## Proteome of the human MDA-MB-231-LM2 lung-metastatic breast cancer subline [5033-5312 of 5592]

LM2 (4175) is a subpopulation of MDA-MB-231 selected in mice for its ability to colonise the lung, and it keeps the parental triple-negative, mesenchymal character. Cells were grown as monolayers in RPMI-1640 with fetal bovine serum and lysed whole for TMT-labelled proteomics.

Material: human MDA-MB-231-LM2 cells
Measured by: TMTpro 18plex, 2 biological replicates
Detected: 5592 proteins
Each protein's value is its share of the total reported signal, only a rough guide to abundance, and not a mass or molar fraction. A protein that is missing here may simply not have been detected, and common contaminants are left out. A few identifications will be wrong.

5033. VGLL4 (Transcription cofactor vestigial-like protein 4); 27 ppm
5034. ZFYVE26 (Zinc finger FYVE domain-containing protein 26); 27 ppm
5035. MSANTD2 (Myb/SANT-like DNA-binding domain-containing protein 2); 27 ppm
5036. GALNS (N-acetylgalactosamine-6-sulfatase); 27 ppm
5037. RAB6D (Ras-related protein Rab-6D); 27 ppm
5038. MGST3 (Glutathione S-transferase 3, mitochondrial); 27 ppm
5039. ITGB6 (Integrin beta-6); 27 ppm
5040. COQ5 (2-methoxy-6-polyprenyl-1,4-benzoquinol methylase, mitochondrial); 27 ppm
5041. SF3B4 (Splicing factor 3B subunit 4); 27 ppm
5042. TACSTD2 (Tumor-associated calcium signal transducer 2); 27 ppm
5043. IER3IP1 (Immediate early response 3-interacting protein 1); 27 ppm
5044. COA1 (Cytochrome c oxidase assembly factor 1 homolog); 27 ppm
5045. TRAPPC2L (Trafficking protein particle complex subunit 2-like protein); 27 ppm
5046. TC2N (Tandem C2 domains nuclear protein); 27 ppm
5047. GDAP2 (Ganglioside-induced differentiation-associated protein 2); 27 ppm
5048. P3H4 (Endoplasmic reticulum protein SC65); 27 ppm
5049. MARCKSL1 (MARCKS-related protein); 27 ppm
5050. SCAPER (S phase cyclin A-associated protein in the endoplasmic reticulum); 26 ppm
5051. ZNF148 (Zinc finger protein 148); 26 ppm
5052. TRAF7 (E3 ubiquitin-protein ligase TRAF7); 26 ppm
5053. EMC8 (ER membrane protein complex subunit 8); 26 ppm
5054. NIPA2 (Magnesium transporter NIPA2); 26 ppm
5055. ABCB8 (Mitochondrial potassium channel ATP-binding subunit); 26 ppm
5056. TMED7 (Transmembrane emp24 domain-containing protein 7); 26 ppm
5057. PTPRK (Receptor-type tyrosine-protein phosphatase kappa); 26 ppm
5058. CDKN2C (Cyclin-dependent kinase 4 inhibitor C); 26 ppm
5059. TXN2 (Thioredoxin, mitochondrial); 26 ppm
5060. CDC42EP1 (Cdc42 effector protein 1); 26 ppm
5061. MFAP1 (Microfibrillar-associated protein 1); 26 ppm
5062. MRPL55 (Large ribosomal subunit protein mL55); 26 ppm
5063. DCAKD (Dephospho-CoA kinase domain-containing protein); 26 ppm
5064. CBS (Cystathionine beta-synthase); 26 ppm
5065. SMG7 (Nonsense-mediated mRNA decay factor SMG7); 26 ppm
5066. MRPS30 (Large ribosomal subunit protein mL65); 26 ppm
5067. SUMO3 (Small ubiquitin-related modifier 3); 26 ppm
5068. CHTF8 (Chromosome transmission fidelity protein 8 homolog); 26 ppm
5069. CD36 (Platelet glycoprotein 4); 26 ppm
5070. NDUFB9 (NADH dehydrogenase [ubiquinone] 1 beta subcomplex subunit 9); 26 ppm
5071. POLA2 (DNA polymerase alpha subunit B); 26 ppm
5072. TMED5 (Transmembrane emp24 domain-containing protein 5); 26 ppm
5073. RTN2 (Reticulon-2); 26 ppm
5074. UBXN6 (UBX domain-containing protein 6); 26 ppm
5075. TMEM167A (Protein kish-A); 26 ppm
5076. DVL1 (Segment polarity protein dishevelled homolog DVL-1); 26 ppm
5077. PROM2 (Prominin-2); 26 ppm
5078. RABAC1 (Prenylated Rab acceptor protein 1); 26 ppm
5079. ICA1 (Islet cell autoantigen 1); 26 ppm
5080. NIT1 (Deaminated glutathione amidase); 26 ppm
5081. ABHD12 (Lysophosphatidylserine lipase ABHD12); 26 ppm
5082. ERAP2 (Endoplasmic reticulum aminopeptidase 2); 26 ppm
5083. NBR1 (Next to BRCA1 gene 1 protein); 26 ppm
5084. NPEPL1 (Probable aminopeptidase NPEPL1); 26 ppm
5085. COMMD10 (COMM domain-containing protein 10); 26 ppm
5086. RP9 (Retinitis pigmentosa 9 protein); 26 ppm
5087. IAH1 (Isoamyl acetate-hydrolyzing esterase 1 homolog); 26 ppm
5088. TDG (G/T mismatch-specific thymine DNA glycosylase); 26 ppm
5089. PHC3 (Polyhomeotic-like protein 3); 26 ppm
5090. CIAO2B (Cytosolic iron-sulfur assembly component 2B); 26 ppm
5091. PDE4D (3',5'-cyclic-AMP phosphodiesterase 4D); 26 ppm
5092. POLR3D (DNA-directed RNA polymerase III subunit RPC4); 26 ppm
5093. COX6B1 (Cytochrome c oxidase subunit 6B1); 26 ppm
5094. DCTN5 (Dynactin subunit 5); 26 ppm
5095. WDR91 (WD repeat-containing protein 91); 26 ppm
5096. FASTKD3 (FAST kinase domain-containing protein 3, mitochondrial); 25 ppm
5097. STK26 (Serine/threonine-protein kinase 26); 25 ppm
5098. FUS (RNA-binding protein FUS); 25 ppm
5099. UBR3 (E3 ubiquitin-protein ligase UBR3); 25 ppm
5100. SCAF4 (SR-related and CTD-associated factor 4); 25 ppm
5101. ATAD2B (ATPase family AAA domain-containing protein 2B); 25 ppm
5102. ARAF (Serine/threonine-protein kinase A-Raf); 25 ppm
5103. RPE (Ribulose-phosphate 3-epimerase); 25 ppm
5104. CRIP2 (Cysteine-rich protein 2); 25 ppm
5105. MAPRE2 (Microtubule-associated protein RP/EB family member 2); 25 ppm
5106. RAB3C (Ras-related protein Rab-3C); 25 ppm
5107. MLLT1 (Protein ENL); 25 ppm
5108. FAM177A1 (Protein FAM177A1); 25 ppm
5109. PYCARD (Apoptosis-associated speck-like protein containing a CARD); 25 ppm
5110. KCNN4 (Intermediate conductance calcium-activated potassium channel protein 4); 25 ppm
5111. SGF29 (SAGA-associated factor 29); 25 ppm
5112. TRPS1 (Zinc finger transcription factor Trps1); 25 ppm
5113. GNA12 (Guanine nucleotide-binding protein subunit alpha-12); 25 ppm
5114. COL7A1 (Collagen alpha-1(VII) chain); 25 ppm
5115. SORBS3 (Vinexin); 25 ppm
5116. FHOD3 (FH1/FH2 domain-containing protein 3); 25 ppm
5117. ATP6V1B1 (V-type proton ATPase subunit B, kidney isoform); 25 ppm
5118. POTEJ (POTE ankyrin domain family member J); 25 ppm
5119. CELSR1 (Cadherin EGF LAG seven-pass G-type receptor 1); 25 ppm
5120. CDC42EP4 (Cdc42 effector protein 4); 25 ppm
5121. IL1RAP (Interleukin-1 receptor accessory protein); 25 ppm
5122. TMEM168 (Transmembrane protein 168); 25 ppm
5123. KTI12 (Protein KTI12 homolog); 25 ppm
5124. ARHGAP27 (Rho GTPase-activating protein 27); 25 ppm
5125. ELL (RNA polymerase II elongation factor ELL); 25 ppm
5126. ARRB1 (Beta-arrestin-1); 25 ppm
5127. SLC39A7 (Zinc transporter SLC39A7); 25 ppm
5128. AP2S1 (AP-2 complex subunit sigma); 25 ppm
5129. PRKD2 (Serine/threonine-protein kinase D2); 25 ppm
5130. ANKRD27 (Ankyrin repeat domain-containing protein 27); 25 ppm
5131. DHRS13 (Dehydrogenase/reductase SDR family member 13); 25 ppm
5132. AP3S2 (AP-3 complex subunit sigma-2); 25 ppm
5133. NDUFS6 (NADH dehydrogenase [ubiquinone] iron-sulfur protein 6, mitochondrial); 24 ppm
5134. PLEKHA1 (Pleckstrin homology domain-containing family A member 1); 24 ppm
5135. ZFP36L2 (mRNA decay activator protein ZFP36L2); 24 ppm
5136. NOPCHAP1 (NOP protein chaperone 1); 24 ppm
5137. MRPS18A (Large ribosomal subunit protein mL66); 24 ppm
5138. LPIN2 (Phosphatidate phosphatase LPIN2); 24 ppm
5139. CHCHD4 (Mitochondrial intermembrane space import and assembly protein 40); 24 ppm
5140. TAF4 (Transcription initiation factor TFIID subunit 4); 24 ppm
5141. MZT1 (Mitotic-spindle organizing protein 1); 24 ppm
5142. TAF9B (Transcription initiation factor TFIID subunit 9B); 24 ppm
5143. ARHGEF26 (Rho guanine nucleotide exchange factor 26); 24 ppm
5144. AMOTL2 (Angiomotin-like protein 2); 24 ppm
5145. C14orf119 (Uncharacterized protein C14orf119); 24 ppm
5146. KDM1B (Lysine-specific histone demethylase 2); 24 ppm
5147. DCAF11 (DDB1- and CUL4-associated factor 11); 24 ppm
5148. SLC25A35 (Solute carrier family 25 member 35); 24 ppm
5149. FOXO3 (Forkhead box protein O3); 24 ppm
5150. NBEAL1 (Neurobeachin-like protein 1); 24 ppm
5151. PPP1R13B (Apoptosis-stimulating of p53 protein 1); 24 ppm
5152. ZNF281 (Zinc finger protein 281); 24 ppm
5153. ATP6V1G1 (V-type proton ATPase subunit G 1); 24 ppm
5154. NPM3 (Nucleoplasmin-3); 24 ppm
5155. PLEKHG3 (Pleckstrin homology domain-containing family G member 3); 24 ppm
5156. ANKRD2 (Ankyrin repeat domain-containing protein 2); 24 ppm
5157. SLC2A6 (Solute carrier family 2, facilitated glucose transporter member 6); 24 ppm
5158. MAP4K4 (Mitogen-activated protein kinase kinase kinase kinase 4); 24 ppm
5159. AGAP3 (Arf-GAP with GTPase, ANK repeat and PH domain-containing protein 3); 24 ppm
5160. ATRIP (ATR-interacting protein); 24 ppm
5161. GTF3C3 (General transcription factor 3C polypeptide 3); 24 ppm
5162. TIA1 (Cytotoxic granule associated RNA binding protein TIA1); 24 ppm
5163. PHLDA3 (Pleckstrin homology-like domain family A member 3); 24 ppm
5164. CCNY (Cyclin-Y); 23 ppm
5165. PRPF40B (Pre-mRNA-processing factor 40 homolog B); 23 ppm
5166. MEGF9 (Multiple epidermal growth factor-like domains protein 9); 23 ppm
5167. RAB2B (Ras-related protein Rab-2B); 23 ppm
5168. RECQL5 (ATP-dependent DNA helicase Q5); 23 ppm
5169. ATP10D (Phospholipid-transporting ATPase VD); 23 ppm
5170. RLIG1 (RNA ligase 1); 23 ppm
5171. EPHB3 (Ephrin type-B receptor 3); 23 ppm
5172. TMEM65 (Transmembrane protein 65); 23 ppm
5173. C6orf132 (Uncharacterized protein C6orf132); 23 ppm
5174. CHEK2 (Serine/threonine-protein kinase Chk2); 23 ppm
5175. TENM3 (Teneurin-3); 23 ppm
5176. MACROD1 (ADP-ribose glycohydrolase MACROD1); 23 ppm
5177. NMRK1 (Nicotinamide riboside kinase 1); 23 ppm
5178. FKBPL (FK506-binding protein-like); 23 ppm
5179. TUBA1A (Tubulin alpha-1A chain); 23 ppm
5180. SRXN1 (Sulfiredoxin-1); 23 ppm
5181. RABEP2 (Rab GTPase-binding effector protein 2); 23 ppm
5182. SETD7 (Histone-lysine N-methyltransferase SETD7); 23 ppm
5183. CNOT11 (CCR4-NOT transcription complex subunit 11); 23 ppm
5184. APOL2 (Apolipoprotein L2); 23 ppm
5185. SULT1A4 (Sulfotransferase 1A4); 23 ppm
5186. CAMKK2 (Calcium/calmodulin-dependent protein kinase kinase 2); 23 ppm
5187. SYNGR2 (Synaptogyrin-2); 23 ppm
5188. ERH (Enhancer of rudimentary homolog); 23 ppm
5189. JADE3 (Protein Jade-3); 23 ppm
5190. NOB1 (RNA-binding protein NOB1); 23 ppm
5191. DAB2IP (Disabled homolog 2-interacting protein); 23 ppm
5192. ABHD14B (Putative protein-lysine deacylase ABHD14B); 23 ppm
5193. KCTD15 (BTB/POZ domain-containing protein KCTD15); 23 ppm
5194. PNISR (Arginine/serine-rich protein PNISR); 23 ppm
5195. UBE2E2 (Ubiquitin-conjugating enzyme E2 E2); 23 ppm
5196. GRHL1 (Grainyhead-like protein 1 homolog); 23 ppm
5197. FRG1 (Protein FRG1); 23 ppm
5198. NCOA6 (Nuclear receptor coactivator 6); 23 ppm
5199. TAF3 (Transcription initiation factor TFIID subunit 3); 23 ppm
5200. ASAP3 (Arf-GAP with SH3 domain, ANK repeat and PH domain-containing protein 3); 23 ppm
5201. RNASEL (2-5A-dependent ribonuclease); 23 ppm
5202. DSC2 (Desmocollin-2); 23 ppm
5203. ZDHHC21 (Palmitoyltransferase ZDHHC21); 23 ppm
5204. IMP3 (U3 small nucleolar ribonucleoprotein protein IMP3); 23 ppm
5205. SMAP1 (Stromal membrane-associated protein 1); 22 ppm
5206. GUK1 (Guanylate kinase); 22 ppm
5207. RAB43 (Ras-related protein Rab-43); 22 ppm
5208. UBAP1 (Ubiquitin-associated protein 1); 22 ppm
5209. COQ8B (Atypical kinase COQ8B, mitochondrial); 22 ppm
5210. PPP2CB (Serine/threonine-protein phosphatase 2A catalytic subunit beta isoform); 22 ppm
5211. APPBP2 (Amyloid protein-binding protein 2); 22 ppm
5212. ZMYM2 (Zinc finger MYM-type protein 2); 22 ppm
5213. DNAJB4 (DnaJ homolog subfamily B member 4); 22 ppm
5214. UBE2L6 (Ubiquitin/ISG15-conjugating enzyme E2 L6); 22 ppm
5215. SBNO2 (Protein strawberry notch homolog 2); 22 ppm
5216. PTPN6 (Tyrosine-protein phosphatase non-receptor type 6); 22 ppm
5217. GCSH (Glycine cleavage system H protein, mitochondrial); 22 ppm
5218. STIM2 (Stromal interaction molecule 2); 22 ppm
5219. IFIT3 (Interferon-induced protein with tetratricopeptide repeats 3); 22 ppm
5220. NDUFB4 (NADH dehydrogenase [ubiquinone] 1 beta subcomplex subunit 4); 22 ppm
5221. USP11 (Ubiquitin carboxyl-terminal hydrolase 11); 22 ppm
5222. CYRIA (CYFIP-related Rac1 interactor A); 22 ppm
5223. FBXL8 (F-box/LRR-repeat protein 8); 22 ppm
5224. ATF7 (Cyclic AMP-dependent transcription factor ATF-7); 22 ppm
5225. PIK3CB (Phosphatidylinositol 4,5-bisphosphate 3-kinase catalytic subunit beta isoform); 22 ppm
5226. DNPH1 (5-hydroxymethyl-dUMP N-hydrolase); 22 ppm
5227. ARL2BP (ADP-ribosylation factor-like protein 2-binding protein); 22 ppm
5228. MB (Myoglobin); 22 ppm
5229. RABIF (Guanine nucleotide exchange factor MSS4); 22 ppm
5230. METTL1 (tRNA (guanine-N(7)-)-methyltransferase); 22 ppm
5231. KDM6A (Lysine-specific demethylase 6A); 22 ppm
5232. FAT3 (Protocadherin Fat 3); 22 ppm
5233. GRB10 (Growth factor receptor-bound protein 10); 22 ppm
5234. PKIA (cAMP-dependent protein kinase inhibitor alpha); 22 ppm
5235. XDH (Xanthine dehydrogenase/oxidase); 22 ppm
5236. ZDHHC3 (Palmitoyltransferase ZDHHC3); 21 ppm
5237. NDOR1 (NADPH-dependent diflavin oxidoreductase 1); 21 ppm
5238. CDR2L (Cerebellar degeneration-related protein 2-like); 21 ppm
5239. MTFMT (Methionyl-tRNA formyltransferase, mitochondrial); 21 ppm
5240. IQGAP2 (Ras GTPase-activating-like protein IQGAP2); 21 ppm
5241. STAT5B (Signal transducer and activator of transcription 5B); 21 ppm
5242. UNC93B1 (Protein unc-93 homolog B1); 21 ppm
5243. ABCC11 (ATP-binding cassette sub-family C member 11); 21 ppm
5244. SNX18 (Sorting nexin-18); 21 ppm
5245. GUF1 (Translation factor GUF1, mitochondrial); 21 ppm
5246. PCED1B (PC-esterase domain-containing protein 1B); 21 ppm
5247. AGPAT5 (1-acyl-sn-glycerol-3-phosphate acyltransferase epsilon); 21 ppm
5248. CBX2 (Chromobox protein homolog 2); 21 ppm
5249. BRAF (Serine/threonine-protein kinase B-raf); 21 ppm
5250. TLE1 (Transducin-like enhancer protein 1); 21 ppm
5251. NFYC (Nuclear transcription factor Y subunit gamma); 21 ppm
5252. HOOK1 (Protein Hook homolog 1); 21 ppm
5253. CADPS2 (Calcium-dependent secretion activator 2); 21 ppm
5254. CCDC186 (Coiled-coil domain-containing protein 186); 21 ppm
5255. TAMM41 (Phosphatidate cytidylyltransferase, mitochondrial); 21 ppm
5256. UQCC6 (Ubiquinol-cytochrome c reductase complex assembly factor 6); 21 ppm
5257. ZFHX3 (Zinc finger homeobox protein 3); 21 ppm
5258. KAT7 (Histone acetyltransferase KAT7); 21 ppm
5259. NRAS (GTPase NRas); 21 ppm
5260. SNAP29 (Synaptosomal-associated protein 29); 21 ppm
5261. IBTK (Inhibitor of Bruton tyrosine kinase); 20 ppm
5262. ANKRD16 (Ankyrin repeat domain-containing protein 16); 20 ppm
5263. PIK3CD (Phosphatidylinositol 4,5-bisphosphate 3-kinase catalytic subunit delta isoform); 20 ppm
5264. GON4L (GON-4-like protein); 20 ppm
5265. EFCAB14 (EF-hand calcium-binding domain-containing protein 14); 20 ppm
5266. CXXC1 (CXXC-type zinc finger protein 1); 20 ppm
5267. GTPBP6 (Putative GTP-binding protein 6); 20 ppm
5268. YIPF4 (Protein YIPF4); 20 ppm
5269. TONSL (Tonsoku-like protein); 20 ppm
5270. CENPS (Centromere protein S); 20 ppm
5271. PSMB8 (Proteasome subunit beta type-8); 20 ppm
5272. CCDC97 (Coiled-coil domain-containing protein 97); 20 ppm
5273. CYP1A1 (Cytochrome P450 1A1); 20 ppm
5274. GEMIN6 (Gem-associated protein 6); 20 ppm
5275. IRX5 (Iroquois-class homeodomain protein IRX-5); 20 ppm
5276. SCD (Stearoyl-CoA desaturase); 20 ppm
5277. KATNA1 (Katanin p60 ATPase-containing subunit A1); 20 ppm
5278. RAI1 (Retinoic acid-induced protein 1); 20 ppm
5279. CCDC90B (Coiled-coil domain-containing protein 90B, mitochondrial); 20 ppm
5280. WDR4 (tRNA (guanine-N(7)-)-methyltransferase non-catalytic subunit WDR4); 20 ppm
5281. NDUFAF6 (NADH dehydrogenase (ubiquinone) complex I, assembly factor 6); 20 ppm
5282. RNF2 (E3 ubiquitin-protein ligase RING2); 20 ppm
5283. GRHL2 (Grainyhead-like protein 2 homolog); 20 ppm
5284. HMGN3 (High mobility group nucleosome-binding domain-containing protein 3); 20 ppm
5285. TNKS (Poly [ADP-ribose] polymerase tankyrase-1); 20 ppm
5286. ZBTB11 (Zinc finger and BTB domain-containing protein 11); 20 ppm
5287. MAP4K5 (Mitogen-activated protein kinase kinase kinase kinase 5); 20 ppm
5288. CEP57 (Centrosomal protein of 57 kDa); 20 ppm
5289. COQ10B (Coenzyme Q-binding protein COQ10 homolog B, mitochondrial); 20 ppm
5290. RELB (Transcription factor RelB); 20 ppm
5291. RHOB (Rho-related GTP-binding protein RhoB); 20 ppm
5292. PRXL2B (Prostamide/prostaglandin F synthase); 20 ppm
5293. PCBD1 (Pterin-4-alpha-carbinolamine dehydratase); 20 ppm
5294. TMEM63A (Mechanosensitive cation channel TMEM63A); 20 ppm
5295. FOSL2 (Fos-related antigen 2); 20 ppm
5296. PFKFB4 (6-phosphofructo-2-kinase/fructose-2,6-bisphosphatase 4); 19 ppm
5297. GMEB2 (Glucocorticoid modulatory element-binding protein 2); 19 ppm
5298. PRCP (Lysosomal Pro-X carboxypeptidase); 19 ppm
5299. NUBPL (Iron-sulfur cluster transfer protein NUBPL); 19 ppm
5300. UBE2V1 (Ubiquitin-conjugating enzyme E2 variant 1); 19 ppm
5301. TSTD1 (Thiosulfate:glutathione sulfurtransferase); 19 ppm
5302. FLYWCH2 (FLYWCH family member 2); 19 ppm
5303. BRF1 (Transcription factor IIIB 90 kDa subunit); 19 ppm
5304. CEP164 (Centrosomal protein of 164 kDa); 19 ppm
5305. SLC12A6 (Solute carrier family 12 member 6); 19 ppm
5306. HMGCL (Hydroxymethylglutaryl-CoA lyase, mitochondrial); 19 ppm
5307. SSH1 (Protein phosphatase Slingshot homolog 1); 19 ppm
5308. SEPSECS (O-phosphoseryl-tRNA(Sec) selenium transferase); 19 ppm
5309. ALDH5A1 (Succinate-semialdehyde dehydrogenase, mitochondrial); 19 ppm
5310. PIP4P1 (Type 1 phosphatidylinositol 4,5-bisphosphate 4-phosphatase); 19 ppm
5311. MSRB2 (Methionine-R-sulfoxide reductase B2, mitochondrial); 19 ppm
5312. OVCA2 (Esterase OVCA2); 19 ppm